Protein composition of adult human skeletal muscle from Greenlandic Inuit [1-169 of 5084]

Skeletal muscle biopsies were taken from adult Greenlandic Inuit in a study of a common nonsense variant in TBC1D4. This variant removes a muscle-specific long isoform of the protein, and the long isoform helps control insulin-stimulated glucose uptake. Two muscle samples were collected from each participant, and all samples are combined here to describe the muscle proteome as a whole.

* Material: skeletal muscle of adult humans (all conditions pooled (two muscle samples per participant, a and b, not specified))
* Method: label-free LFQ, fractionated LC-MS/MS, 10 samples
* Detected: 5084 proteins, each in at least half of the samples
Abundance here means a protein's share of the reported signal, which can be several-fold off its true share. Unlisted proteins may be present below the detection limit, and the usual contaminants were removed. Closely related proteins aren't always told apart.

{"gene_name": "ACTA1", "description": "Actin, alpha skeletal muscle", "abundance (%)": 8.1}
{"gene_name": "MYH7", "description": "Myosin-7", "abundance (%)": 4.6}
{"gene_name": "TPM1", "description": "Tropomyosin alpha-1 chain", "abundance (%)": 3.2}
{"gene_name": "MYH2", "description": "Myosin-2", "abundance (%)": 3.2}
{"gene_name": "MB", "description": "Myoglobin", "abundance (%)": 2.9}
{"gene_name": "CKM", "description": "Creatine kinase M-type", "abundance (%)": 2.6}
{"gene_name": "FHL1", "description": "Four and a half LIM domains protein 1", "abundance (%)": 1.7}
{"gene_name": "GAPDH", "description": "Glyceraldehyde-3-phosphate dehydrogenase", "abundance (%)": 1.6}
{"gene_name": "ALDOA", "description": "Fructose-bisphosphate aldolase A", "abundance (%)": 1.6}
{"gene_name": "TPM2", "description": "Tropomyosin beta chain", "abundance (%)": 1.4}
{"gene_name": "CA3", "description": "Carbonic anhydrase 3", "abundance (%)": 1}
{"gene_name": "ENO3", "description": "Beta-enolase", "abundance (%)": 0.97}
{"gene_name": "ACTN2", "description": "Alpha-actinin-2", "abundance (%)": 0.86}
{"gene_name": "MYL1", "description": "Myosin light chain 1/3, skeletal muscle isoform", "abundance (%)": 0.78}
{"gene_name": "VCL", "description": "Vinculin", "abundance (%)": 0.78}
{"gene_name": "PYGM", "description": "Glycogen phosphorylase, muscle form", "abundance (%)": 0.72}
{"gene_name": "HBB", "description": "Hemoglobin subunit beta", "abundance (%)": 0.71}
{"gene_name": "MYH1", "description": "Myosin-1", "abundance (%)": 0.68}
{"gene_name": "TTN", "description": "Titin", "abundance (%)": 0.67}
{"gene_name": "MYBPC1", "description": "Myosin-binding protein C, slow-type", "abundance (%)": 0.58}
{"gene_name": "CASQ1", "description": "Calsequestrin-1", "abundance (%)": 0.55}
{"gene_name": "MYL2", "description": "Myosin regulatory light chain 2, ventricular/cardiac muscle isoform", "abundance (%)": 0.54}
{"gene_name": "ALB", "description": "Albumin", "abundance (%)": 0.52}
{"gene_name": "MYL3", "description": "Myosin light chain 3", "abundance (%)": 0.5}
{"gene_name": "TPI1", "description": "Triosephosphate isomerase", "abundance (%)": 0.47}
{"gene_name": "TPM3", "description": "Tropomyosin alpha-3 chain", "abundance (%)": 0.46}
{"gene_name": "FABP3", "description": "Fatty acid-binding protein, heart", "abundance (%)": 0.43}
{"gene_name": "ATP2A1", "description": "Sarcoplasmic/endoplasmic reticulum calcium ATPase 1", "abundance (%)": 0.43}
{"gene_name": "PGK1", "description": "Phosphoglycerate kinase 1", "abundance (%)": 0.41}
{"gene_name": "NEB", "description": "Nebulin", "abundance (%)": 0.41}
{"gene_name": "PKM", "description": "Pyruvate kinase PKM", "abundance (%)": 0.4}
{"gene_name": "XIRP2", "description": "Xin actin-binding repeat-containing protein 2", "abundance (%)": 0.39}
{"gene_name": "FLNC", "description": "Filamin-C", "abundance (%)": 0.39}
{"gene_name": "TNNT1", "description": "Troponin T, slow skeletal muscle", "abundance (%)": 0.37}
{"gene_name": "UTRN", "description": "Utrophin", "abundance (%)": 0.34}
{"gene_name": "HBA1", "description": "Hemoglobin subunit alpha", "abundance (%)": 0.33}
{"gene_name": "DDAH1", "description": "N(G),N(G)-dimethylarginine dimethylaminohydrolase 1", "abundance (%)": 0.32}
{"gene_name": "DES", "description": "Desmin", "abundance (%)": 0.32}
{"gene_name": "ACTR2", "description": "Actin-related protein 2", "abundance (%)": 0.31}
{"gene_name": "ENO1", "description": "phosphopyruvate hydratase", "abundance (%)": 0.3}
{"gene_name": "ATP5F1B", "description": "ATP synthase F(1) complex subunit beta, mitochondrial", "abundance (%)": 0.3}
{"gene_name": "TNNT3", "description": "Troponin T, fast skeletal muscle", "abundance (%)": 0.29}
{"gene_name": "SLC25A4", "description": "ADP/ATP translocase 1", "abundance (%)": 0.27}
{"gene_name": "COQ8A", "description": "Atypical kinase COQ8A, mitochondrial", "abundance (%)": 0.27}
{"gene_name": "LDB3", "description": "LIM domain-binding protein 3", "abundance (%)": 0.27}
{"gene_name": "LDHA", "description": "L-lactate dehydrogenase A chain", "abundance (%)": 0.26}
{"gene_name": "AK1", "description": "Adenylate kinase isoenzyme 1", "abundance (%)": 0.26}
{"gene_name": "MYOM2", "description": "Myomesin-2", "abundance (%)": 0.25}
{"gene_name": "ATP5F1A", "description": "ATP synthase F(1) complex subunit alpha, mitochondrial", "abundance (%)": 0.24}
{"gene_name": "CPNE3", "description": "Copine-3", "abundance (%)": 0.24}
{"gene_name": "CHMP7", "description": "Charged multivesicular body protein 7", "abundance (%)": 0.23}
{"gene_name": "MYH13", "description": "Myosin-13", "abundance (%)": 0.23}
{"gene_name": "LARGE1", "description": "Xylosyl- and glucuronyltransferase LARGE1", "abundance (%)": 0.23}
{"gene_name": "MYOZ1", "description": "Myozenin-1", "abundance (%)": 0.23}
{"gene_name": "PDLIM5", "description": "PDZ and LIM domain protein 5", "abundance (%)": 0.22}
{"gene_name": "FASTKD1", "description": "FAST kinase domain-containing protein 1, mitochondrial", "abundance (%)": 0.22}
{"gene_name": "PSMC1", "description": "26S proteasome regulatory subunit 4", "abundance (%)": 0.22}
{"gene_name": "DLG1", "description": "Disks large homolog 1", "abundance (%)": 0.22}
{"gene_name": "LARS1", "description": "Leucine--tRNA ligase, cytoplasmic", "abundance (%)": 0.22}
{"gene_name": "MIA2", "description": "Melanoma inhibitory activity protein 2", "abundance (%)": 0.21}
{"gene_name": "MDH1", "description": "Malate dehydrogenase, cytoplasmic", "abundance (%)": 0.2}
{"gene_name": "HSPA8", "description": "Heat shock cognate 71 kDa protein", "abundance (%)": 0.2}
{"gene_name": "CKMT2", "description": "Creatine kinase S-type, mitochondrial", "abundance (%)": 0.2}
{"gene_name": "MYH6", "description": "Myosin-6", "abundance (%)": 0.19}
{"gene_name": "ZNF469", "description": "Zinc finger protein 469", "abundance (%)": 0.19}
{"gene_name": "VDAC1", "description": "Non-selective voltage-gated ion channel VDAC1", "abundance (%)": 0.19}
{"gene_name": "EEF1A2", "description": "Elongation factor 1-alpha 2", "abundance (%)": 0.19}
{"gene_name": "TRIP10", "description": "Cdc42-interacting protein 4", "abundance (%)": 0.18}
{"gene_name": "CROCC2", "description": "Ciliary rootlet coiled-coil protein 2", "abundance (%)": 0.18}
{"gene_name": "ALDOC", "description": "Fructose-bisphosphate aldolase C", "abundance (%)": 0.18}
{"gene_name": "ACSS2", "description": "Acetyl-coenzyme A synthetase, cytoplasmic", "abundance (%)": 0.18}
{"gene_name": "TBCD", "description": "Tubulin-specific chaperone D", "abundance (%)": 0.18}
{"gene_name": "AHNAK", "description": "Neuroblast differentiation-associated protein AHNAK", "abundance (%)": 0.18}
{"gene_name": "IDH2", "description": "Isocitrate dehydrogenase [NADP], mitochondrial", "abundance (%)": 0.17}
{"gene_name": "PGAM2", "description": "Phosphoglycerate mutase 2", "abundance (%)": 0.17}
{"gene_name": "GPI", "description": "Glucose-6-phosphate isomerase", "abundance (%)": 0.17}
{"gene_name": "HSPB1", "description": "Heat shock protein beta-1", "abundance (%)": 0.17}
{"gene_name": "MYH8", "description": "Myosin-8", "abundance (%)": 0.17}
{"gene_name": "PDLIM3", "description": "PDZ and LIM domain protein 3", "abundance (%)": 0.17}
{"gene_name": "GOT2", "description": "Aspartate aminotransferase, mitochondrial", "abundance (%)": 0.17}
{"gene_name": "MYH3", "description": "Myosin-3", "abundance (%)": 0.16}
{"gene_name": "INPPL1", "description": "Phosphatidylinositol 3,4,5-trisphosphate 5-phosphatase 2", "abundance (%)": 0.16}
{"gene_name": "PEBP1", "description": "Phosphatidylethanolamine-binding protein 1", "abundance (%)": 0.16}
{"gene_name": "LRRC40", "description": "Leucine-rich repeat-containing protein 40", "abundance (%)": 0.16}
{"gene_name": "CRYAB", "description": "Alpha-crystallin B chain", "abundance (%)": 0.16}
{"gene_name": "MDH2", "description": "Malate dehydrogenase, mitochondrial", "abundance (%)": 0.15}
{"gene_name": "RANBP2", "description": "E3 SUMO-protein ligase RanBP2", "abundance (%)": 0.15}
{"gene_name": "TNNI1", "description": "Troponin I, slow skeletal muscle", "abundance (%)": 0.15}
{"gene_name": "STIM1", "description": "Stromal interaction molecule 1", "abundance (%)": 0.15}
{"gene_name": "MYOM1", "description": "Myomesin-1", "abundance (%)": 0.15}
{"gene_name": "ATP2A2", "description": "Sarcoplasmic/endoplasmic reticulum calcium ATPase 2", "abundance (%)": 0.15}
{"gene_name": "PFKM", "description": "ATP-dependent 6-phosphofructokinase, muscle type", "abundance (%)": 0.15}
{"gene_name": "LMOD1", "description": "Leiomodin-1", "abundance (%)": 0.15}
{"gene_name": "TPRN", "description": "Taperin", "abundance (%)": 0.15}
{"gene_name": "H2AZ1/H2AZ2", "description": "Histone H2A.Z", "abundance (%)": 0.14}
{"gene_name": "DPH5", "description": "Diphthine methyl ester synthase", "abundance (%)": 0.14}
{"gene_name": "BRME1", "description": "Break repair meiotic recombinase recruitment factor 1", "abundance (%)": 0.14}
{"gene_name": "TOMM70", "description": "Mitochondrial import receptor subunit TOM70", "abundance (%)": 0.14}
{"gene_name": "GOT1", "description": "Aspartate aminotransferase, cytoplasmic", "abundance (%)": 0.13}
{"gene_name": "VDAC3", "description": "Non-selective voltage-gated ion channel VDAC3", "abundance (%)": 0.13}
{"gene_name": "PDLIM1", "description": "PDZ and LIM domain protein 1", "abundance (%)": 0.13}
{"gene_name": "ALDH16A1", "description": "Aldehyde dehydrogenase family 16 member A1", "abundance (%)": 0.13}
{"gene_name": "AKAP6", "description": "A-kinase anchor protein 6", "abundance (%)": 0.13}
{"gene_name": "RNF123", "description": "E3 ubiquitin-protein ligase RNF123", "abundance (%)": 0.13}
{"gene_name": "RPS27A", "description": "Ubiquitin-ribosomal protein eS31 fusion protein", "abundance (%)": 0.13}
{"gene_name": "KLHL41", "description": "Kelch-like protein 41", "abundance (%)": 0.13}
{"gene_name": "LGALS1", "description": "Galectin-1", "abundance (%)": 0.13}
{"gene_name": "HERC6", "description": "Probable E3 ubiquitin-protein ligase HERC6", "abundance (%)": 0.12}
{"gene_name": "TPM4", "description": "Tropomyosin alpha-4 chain", "abundance (%)": 0.12}
{"gene_name": "SYNCRIP", "description": "Heterogeneous nuclear ribonucleoprotein Q", "abundance (%)": 0.12}
{"gene_name": "PCBP2", "description": "Poly(rC)-binding protein 2", "abundance (%)": 0.12}
{"gene_name": "SSRP1", "description": "FACT complex subunit SSRP1", "abundance (%)": 0.12}
{"gene_name": "AKAP9", "description": "A-kinase anchor protein 9", "abundance (%)": 0.12}
{"gene_name": "PGM1", "description": "Phosphoglucomutase-1", "abundance (%)": 0.12}
{"gene_name": "MT-ND2", "description": "NADH-ubiquinone oxidoreductase chain 2", "abundance (%)": 0.12}
{"gene_name": "PRR12", "description": "Proline-rich protein 12", "abundance (%)": 0.12}
{"gene_name": "PCNP", "description": "PEST proteolytic signal-containing nuclear protein", "abundance (%)": 0.12}
{"gene_name": "PLEC", "description": "Plectin", "abundance (%)": 0.12}
{"gene_name": "GSK3B", "description": "Glycogen synthase kinase-3 beta", "abundance (%)": 0.12}
{"gene_name": "ACOX2", "description": "Peroxisomal acyl-coenzyme A oxidase 2", "abundance (%)": 0.12}
{"gene_name": "COX4I1", "description": "Cytochrome c oxidase subunit 4 isoform 1, mitochondrial", "abundance (%)": 0.11}
{"gene_name": "TNNC2", "description": "Troponin C, skeletal muscle", "abundance (%)": 0.11}
{"gene_name": "SRXN1", "description": "Sulfiredoxin-1", "abundance (%)": 0.11}
{"gene_name": "HADHB", "description": "Trifunctional enzyme subunit beta, mitochondrial", "abundance (%)": 0.11}
{"gene_name": "LRPPRC", "description": "Leucine-rich PPR motif-containing protein, mitochondrial", "abundance (%)": 0.11}
{"gene_name": "GGCT", "description": "Gamma-glutamylcyclotransferase", "abundance (%)": 0.11}
{"gene_name": "AASS", "description": "Alpha-aminoadipic semialdehyde synthase, mitochondrial", "abundance (%)": 0.1}
{"gene_name": "GCLM", "description": "Glutamate--cysteine ligase regulatory subunit", "abundance (%)": 0.1}
{"gene_name": "H4C1", "description": "Histone H4", "abundance (%)": 0.099}
{"gene_name": "CYCS", "description": "Cytochrome c", "abundance (%)": 0.098}
{"gene_name": "SYNPO2", "description": "Synaptopodin-2", "abundance (%)": 0.098}
{"gene_name": "ERMP1", "description": "Endoplasmic reticulum metallopeptidase 1", "abundance (%)": 0.095}
{"gene_name": "RTN4", "description": "Reticulon-4", "abundance (%)": 0.094}
{"gene_name": "COX7A1", "description": "Cytochrome c oxidase subunit 7A1, mitochondrial", "abundance (%)": 0.094}
{"gene_name": "MYBPC2", "description": "Myosin-binding protein C, fast-type", "abundance (%)": 0.094}
{"gene_name": "THEM6", "description": "Protein THEM6", "abundance (%)": 0.094}
{"gene_name": "ACO2", "description": "Aconitate hydratase, mitochondrial", "abundance (%)": 0.093}
{"gene_name": "MYOT", "description": "Myotilin", "abundance (%)": 0.093}
{"gene_name": "CCT7", "description": "T-complex protein 1 subunit eta", "abundance (%)": 0.093}
{"gene_name": "IGHG1", "description": "Immunoglobulin heavy constant gamma 1", "abundance (%)": 0.092}
{"gene_name": "TPD52L1", "description": "Tumor protein D53", "abundance (%)": 0.091}
{"gene_name": "ACADVL", "description": "Very long-chain specific acyl-CoA dehydrogenase, mitochondrial", "abundance (%)": 0.089}
{"gene_name": "PRDX1", "description": "Peroxiredoxin-1", "abundance (%)": 0.089}
{"gene_name": "HMCN2", "description": "Hemicentin-2", "abundance (%)": 0.089}
{"gene_name": "AGL", "description": "Glycogen debranching enzyme", "abundance (%)": 0.088}
{"gene_name": "ACTN4", "description": "Alpha-actinin-4", "abundance (%)": 0.088}
{"gene_name": "COL15A1", "description": "Collagen alpha-1(XV) chain", "abundance (%)": 0.087}
{"gene_name": "OBSCN", "description": "Obscurin", "abundance (%)": 0.087}
{"gene_name": "TSC2", "description": "Tuberin", "abundance (%)": 0.087}
{"gene_name": "TPT1", "description": "Translationally-controlled tumor protein", "abundance (%)": 0.086}
{"gene_name": "PCCA", "description": "Propionyl-CoA carboxylase alpha chain, mitochondrial", "abundance (%)": 0.085}
{"gene_name": "PDE4DIP", "description": "Myomegalin", "abundance (%)": 0.085}
{"gene_name": "ACAT1", "description": "Acetyl-CoA acetyltransferase, mitochondrial", "abundance (%)": 0.085}
{"gene_name": "USP10", "description": "Ubiquitin carboxyl-terminal hydrolase 10", "abundance (%)": 0.085}
{"gene_name": "FLNA", "description": "Filamin-A", "abundance (%)": 0.085}
{"gene_name": "UQCRC2", "description": "Cytochrome b-c1 complex subunit 2, mitochondrial", "abundance (%)": 0.084}
{"gene_name": "ACTN3", "description": "Alpha-actinin-3", "abundance (%)": 0.084}
{"gene_name": "TNS2", "description": "Tensin-2", "abundance (%)": 0.084}
{"gene_name": "SCN4A", "description": "Sodium channel protein type 4 subunit alpha", "abundance (%)": 0.084}
{"gene_name": "TNNI2", "description": "Troponin I, fast skeletal muscle", "abundance (%)": 0.082}
{"gene_name": "MICAL3", "description": "[F-actin]-monooxygenase MICAL3", "abundance (%)": 0.081}
{"gene_name": "MYO15B", "description": "Unconventional myosin-XVB", "abundance (%)": 0.081}
{"gene_name": "HAGHL", "description": "Hydroxyacylglutathione hydrolase like", "abundance (%)": 0.08}
{"gene_name": "MAPK9", "description": "Mitogen-activated protein kinase 9", "abundance (%)": 0.079}
{"gene_name": "CSRP3", "description": "Cysteine and glycine-rich protein 3", "abundance (%)": 0.079}
{"gene_name": "ATP5F1C", "description": "ATP synthase F(1) complex subunit gamma, mitochondrial", "abundance (%)": 0.078}
{"gene_name": "FAF1", "description": "FAS-associated factor 1", "abundance (%)": 0.078}
{"gene_name": "SOD1", "description": "Superoxide dismutase [Cu-Zn]", "abundance (%)": 0.077}
{"gene_name": "UQCRC1", "description": "Cytochrome b-c1 complex subunit 1, mitochondrial", "abundance (%)": 0.076}

Contractile proteins lead the list, including skeletal actin, the slow (MYH7) and fast type IIa (MYH2) myosin heavy chains, and tropomyosins, along with myoglobin, creatine kinase M-type and glycolytic enzymes such as GAPDH, aldolase A and beta-enolase. Hemoglobin subunits and albumin reflect blood carried in the biopsy. Values are each protein's share of total intensity, not absolute amounts, and the pooled samples include two per participant, so they come from fewer individuals than samples.